PEX11B – Peroxisomal biogenesis factor 11 beta, Sus scrofa

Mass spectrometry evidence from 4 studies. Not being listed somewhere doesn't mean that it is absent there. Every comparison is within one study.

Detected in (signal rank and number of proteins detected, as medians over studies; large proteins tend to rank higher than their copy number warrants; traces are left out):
• longissimus dorsi muscle  rank 2700 of 5100 (1 study)
• lung  rank 3500 of 6100 (1 study)
• pancreatic ductal organoids  rank 4300 of 8300 (1 study)
• pituitary gland  rank 3900 of 6400 (1 study)

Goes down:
• endpoint after lavage and harmful ventilation vs before injury [lung biopsies of anaesthetised Yorkshire pigs]: 3-fold (n=2)